Title: VIT_02s0025g00100, Beta-adaptin-like protein in Vitis vinifera [D7TV41]

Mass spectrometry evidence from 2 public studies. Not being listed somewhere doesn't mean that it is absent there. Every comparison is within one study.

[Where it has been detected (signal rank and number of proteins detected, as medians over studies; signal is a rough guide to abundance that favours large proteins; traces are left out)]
• berry mesocarp  #810 of 1400 (1 study)
• young leaf  #1600 of 2400 (1 study)
• young leaf (Vitis vinifera with Grapevine red blotch virus)  #1600 of 2400 (1 study)
• leaf (Vitis vinifera with Grapevine red blotch virus)  #1700 of 2400 (1 study)